# Syntrophin beta 2 (SNTB2) in Chlorocebus sabaeus

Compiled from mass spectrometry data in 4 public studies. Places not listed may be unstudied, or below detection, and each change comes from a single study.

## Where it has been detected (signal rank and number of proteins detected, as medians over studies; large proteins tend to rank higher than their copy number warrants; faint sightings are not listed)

• Vero E6 cells; no. 2100 of 5100 (2 studies, 1700 to 2600)
• Vero E6 cells (Chlorocebus sabaeus with Severe acute respiratory syndrome coronavirus 2); no. 2300 of 4400 (3 studies, 1600 to 2300)
• COS-7 cells; no. 4000 of 7900 (1 study)